## Uncharacterized protein (ARID3B), Gallus gallus

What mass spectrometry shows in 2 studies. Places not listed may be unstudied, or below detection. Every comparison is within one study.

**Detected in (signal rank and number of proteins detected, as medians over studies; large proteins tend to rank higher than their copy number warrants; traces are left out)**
midbrain — #2800 of 5800 (1 study)

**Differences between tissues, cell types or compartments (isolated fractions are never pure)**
Gallus gallus embryo cells; migrasomes (collagen) vs cell body: 2x lower (n=3)
Gallus gallus embryo cells; migrasomes (trypsin) vs cell body: 1.8x lower (n=2)